rpmE – Large ribosomal subunit protein bL31 in Escherichia coli [P0A7M9]

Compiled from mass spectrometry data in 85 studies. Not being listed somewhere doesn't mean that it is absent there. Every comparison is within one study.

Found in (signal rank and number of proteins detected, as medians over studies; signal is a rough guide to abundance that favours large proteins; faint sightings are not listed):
- cultured cells (Escherichia coli with Escherichia phage hildybeyeler): rank 83 of 2400 (1 study)
- cultured cells (Escherichia coli with Escherichia virus T7): rank 120 of 2700 (1 study)
- cultured cells (Escherichia coli with Eggerthella lenta): rank 140 of 1300 (1 study)
- biofilm: rank 250 of 2100 (2 studies, 170 to 340)
- cultured cells: rank 220 of 1600 (67 studies, middle half 130 to 380)
- cultured cells (Escherichia coli with Piromyces finnis): rank 300 of 1600 (1 study)
- adhered cells: rank 380 of 1000 (1 study)
- SNU-C5 cells (Homo sapiens with Escherichia coli): rank 3400 of 9100 (1 study)

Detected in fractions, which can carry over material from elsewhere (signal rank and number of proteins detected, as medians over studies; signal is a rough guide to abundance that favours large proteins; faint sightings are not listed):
- cultured cells, 50S ribosomal subunits: rank 26 of 560 (1 study)
- cultured cells, 50S ribosomal particles: rank 46 of 860 (1 study)
- cultured cells, soluble high molecular weight fraction: rank 98 of 1800 (1 study)
- cultured cells, ribosomes: rank 54 of 460 (2 studies, 50 to 59)
- cultured cells, cell surface: rank 69 of 700 (1 study)
- cultured cells, 40S particles: rank 87 of 1000 (1 study)
- cultured cells, insoluble fraction: rank 170 of 1900 (3 studies, 120 to 230)
- cultured cells, soluble fraction: rank 190 of 2100 (1 study)
- cultured cells, Tris-soluble fraction: rank 190 of 830 (1 study)
- cultured cells, membranes: rank 280 of 1300 (1 study)
- cultured cells, OOPS interphase: rank 320 of 1100 (1 study)
- cultured cells, protein aggregates: rank 620 of 2400 (1 study)

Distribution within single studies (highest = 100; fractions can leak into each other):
- fractions of cultured cells: Tris/Triton X-100-soluble fraction 100, Tris-soluble fraction 73, Tris/SDS-soluble fraction 23

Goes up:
- soft HA gel (44 Pa) vs stiffer HA gel (2 kPa) [Escherichia coli K-12 cells adhered for 3 h to hyaluronic acid hydrogels]: 2.4× (n=3)
- 90 min outgrowth vs stationary phase (0 min) [Escherichia coli K-12 cells growing in LB]: 2.8× (n=2)
- miaA deletion vs wild type [extraintestinal pathogenic Escherichia coli strain UTI89 grown in LB to mid-log phase]: 1.5× (n=3)
- early stationary phase vs exponential phase [OOPS interphase (protein-RNA adducts) from UV-cross-linked Escherichia coli K-12 DH5α cells grown in M9LB medium]: 1.5× (n=3)
- corramycin (0.125x MIC) vs DMSO [Escherichia coli ATCC 25922 cells grown in LB to early stationary phase]: 1.5× (n=4)
- glucose plus casamino acids vs glucose only, strain LY177 [Escherichia coli cells grown in M9 minimal medium]: 1.6× (n=3)
- 0.05 mM IPTG vs no IPTG, phaB plasmid [engineered E. coli strain MX203 cultures]: 2.2× (n=3)
- 0.5 mM IPTG vs no IPTG, phaB plasmid [engineered E. coli strain MX203 cultures]: 3.7× (n=3)
- EPEC-0 infection (2 h) vs uninfected [human SNU-C5 colorectal cancer cells]: 9.3× (n=2)
- EPEC-1 infection (2 h) vs uninfected [human SNU-C5 colorectal cancer cells]: 46× (n=2)
- EPEC-2 infection (2 h) vs uninfected [human SNU-C5 colorectal cancer cells]: 36× (n=2)
- EPEC-1 TirAA infection (2 h) vs uninfected [human SNU-C5 colorectal cancer cells]: 55× (n=2)

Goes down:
- L31 deletion vs wild type [Escherichia coli K-12 MG1655 cells]: 99× (n=3)
- periplasmic hGH production (DsbA signal peptide) vs empty vector [Escherichia coli W3110 Δrha cells carrying a rhamnose-inducible expression vector, grown in LB]: quantified only in empty vector (n=3)
- periplasmic hGH production (OmpA signal peptide) vs empty vector [Escherichia coli W3110 Δrha cells carrying a rhamnose-inducible expression vector, grown in LB]: quantified only in empty vector (n=3)
- K4M-derived strains (cnFDH) vs K4e parent (psFDH), during mevalonate production [formatotrophic engineered Escherichia coli strains carrying a mevalonate pathway plasmid, grown on formate and glucose]: 2.3× (n=4)
- K4M* strain vs K4e parental strain, during mevalonate production [engineered formatotrophic Escherichia coli K4 strains carrying the mevalonate pathway plasmid]: 2.1× (n=4)
- evolved K4Me1 vs K4e parental strain, during mevalonate production [engineered formatotrophic Escherichia coli K4 strains carrying the mevalonate pathway plasmid]: 2.3× (n=4)
- evolved K4Me2 vs K4e parental strain, during mevalonate production [engineered formatotrophic Escherichia coli K4 strains carrying the mevalonate pathway plasmid]: 2.5× (n=4)
- K4M* strain vs K4e parental strain [engineered formatotrophic Escherichia coli K4 strains]: 1.9× (n=3); this study has 2 more such comparisons

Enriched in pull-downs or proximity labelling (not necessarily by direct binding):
- DXPS-ABP 1 adduct pull-down vs biotin control [pull-downs from Escherichia coli MG1655 lysate with immobilized DXPS-ABP 1 adducts]: 2.4× (n=3, technical repeats)
- HRP-coated E. coli phagosome labeling vs unlabeled E. coli control [phagosome lumen proximity-labeling pull-downs from immortalized mouse bone marrow-derived macrophages]: quantified only in HRP E. coli (n=3)

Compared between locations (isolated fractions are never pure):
- Tris/Triton X-100-soluble fraction vs Tris-soluble fraction [Escherichia coli K-12 MG1655 cells grown in LB to early stationary phase]: 2.1× higher (n=3)
- Tris/SDS-soluble fraction vs Tris-soluble fraction [Escherichia coli K-12 MG1655 cells grown in LB to early stationary phase]: 3× lower (n=3)
- outer membrane vesicles vs parent whole bacteria [Escherichia coli cultured cells]: 15× lower (n=3)